## ETFB (Electron transfer flavoprotein subunit beta), Oryctolagus cuniculus [G1TH33]

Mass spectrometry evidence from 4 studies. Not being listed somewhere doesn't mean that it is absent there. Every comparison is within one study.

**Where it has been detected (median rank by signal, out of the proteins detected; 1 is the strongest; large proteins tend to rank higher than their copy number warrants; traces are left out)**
  liver (Oryctolagus cuniculus with Rabbit haemorrhagic disease virus); #180 of 1200 (1 study)
  heart left ventricle; #410 of 4300 (1 study)
  liver; #230 of 800 (3 studies, 190 to 260)